Whole-cell proteome of the human NIH:OVCAR-3 ovarian cancer cell line [1-246 of 4928]

NIH:OVCAR-3 is a human ovarian cancer cell line used as a model of high-grade serous carcinoma. The cells were grown in RPMI medium with 20% fetal bovine serum and bovine insulin. Whole-cell lysates were digested with trypsin and analysed by label-free data-independent acquisition mass spectrometry, as one line in a nine-line ovarian cancer panel.

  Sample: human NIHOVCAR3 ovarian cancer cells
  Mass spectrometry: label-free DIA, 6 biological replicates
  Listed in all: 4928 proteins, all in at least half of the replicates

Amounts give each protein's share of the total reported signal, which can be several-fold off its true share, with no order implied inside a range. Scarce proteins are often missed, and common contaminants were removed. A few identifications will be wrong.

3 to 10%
  H2AX

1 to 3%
  ACTB/ACTG1
  EEF1A2
  GAPDH
  H1-4/H1-3/H1-2
  H4C1
  PKM
  POTEF/ACTB/ACTG1/…

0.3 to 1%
  ALDOA
  ANXA2
  EEF1A1
  ENO1
  H2BC12/H2BC12L/H2BC5/…
  HNRNPA2B1
  HSP90AA1
  HSP90AB1
  HSPA8
  HSPE1
  KRT18
  KRT8
  LDHA
  LDHB
  PFN1
  PPIA
  PRDX6
  RPS27A
  RPSA
  S100A10
  TUBA1C
  YWHAZ

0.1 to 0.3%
  ACSL3
  ACTA1
  AHCY
  AHNAK
  ANXA1
  ANXA5
  ASS1
  ATP5F1A
  ATP5F1B
  CA2
  CALR
  CCT8
  CD47
  CFL1
  CLNS1A
  CRIP2
  DDX39A/DDX39B
  EEF1B2
  EEF1D
  EEF1G
  EEF2
  EPPK1
  FASN
  FAU
  FBL
  FLNA
  GPI
  GSTP1
  H2AC20/H2AC18
  H2BC26
  HNRNPA1
  HNRNPC
  HNRNPD
  HNRNPK
  HSP90B1
  HSPA1A/HSPA1B
  HSPA1L
  HSPA5
  HSPA9
  HSPB1
  HSPD1
  KRT19
  KRT7
  LMNA
  LRRC59
  MDH2
  MIF
  NCL
  NME1/NME2
  PABPC1
  PDIA3
  PGD
  PGK1
  PHGDH
  PLD3
  PPA1
  PPA2
  PPIB
  PRDX1
  PSME1
  PTMA
  RAB7A
  RACK1
  RAN
  RPL13
  RPL13A
  RPL15
  RPL18
  RPL23
  RPL26/RPL26L1
  RPL27A
  RPL30
  RPL4
  RPL6
  RPL7
  RPL7A
  RPLP0
  RPS13
  RPS14
  RPS15A
  RPS16
  RPS18
  RPS19
  RPS2
  RPS25
  RPS3
  RPS4X
  RPS6
  RPS7
  RPS9
  SERPINH1
  SLC25A3
  SOD1
  SRSF3
  STIP1
  TAGLN2
  TPI1
  TUBA4A/TUBA1C
  TUBB
  TUBB4A/TUBB/TUBB4B/…
  TXN
  VCP
  VDAC2
  VPS35

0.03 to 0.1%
  ACOT7
  ACTL6B/ACTL6A
  ACTN4
  ANP32A
  AP1B1
  APEX1
  ARHGDIA
  ARPC4
  CACYBP
  CANX
  CCT3
  CKB
  CLDN3
  CLIC1
  CLPP
  CLTC
  CRABP2
  CSE1L
  DDOST
  DDX5
  DHX9
  EIF2S3
  EIF4A1
  EZR
  GANAB
  GART
  GMPS
  H1-10
  H2AZ1/H2AZ2
  H3-7
  HADHB
  HM13
  HMGB3
  HNRNPDL
  HNRNPM
  HNRNPU
  HSPA6
  ILF2
  MACROH2A1
  MAP4
  MDH1
  MMP3
  MYADM
  MYH9
  MYL12B
  MYL6
  NME2
  NPM1
  P4HB
  PA2G4
  PFN2
  PHB1
  PRDX5
  PRKDC
  PSAT1
  PSMC1
  PSMC2
  PSMC4
  PTGES3
  RAB11A/RAB11B
  RBBP4/RBBP7
  RPL10
  RPL11
  RPL14
  RPL17
  RPL18A
  RPL19
  RPL21
  RPL22
  RPL23A
  RPL24
  RPL27
  RPL3
  RPL31
  RPL34
  RPL38
  RPL5
  RPL8
  RPL9
  RPLP1
  RPN1
  RPS11
  RPS12
  RPS17
  RPS21
  RPS28
  RPS3A
  RPS5
  RPS8
  RUVBL1
  SFPQ
  SHMT2
  SLC25A5
  SNRPD3
  SNU13
  SPON1
  SRSF7
  STMN1
  TIMM23
  TIMM50
  TKT
  TMSB4X
  TPD52L2
  TRIM28
  UBE2N
  UBE2V1
  UCHL1
  UMPS
  VCL
  WDR1
  XRCC5
  YWHAQ

Keratins KRT8 and KRT18 rank high, as do annexins A1, A2 and A5 and S100A10, consistent with an epithelial carcinoma line. The 'don't eat me' surface protein CD47 and carbonic anhydrase 2 are also among the more abundant proteins.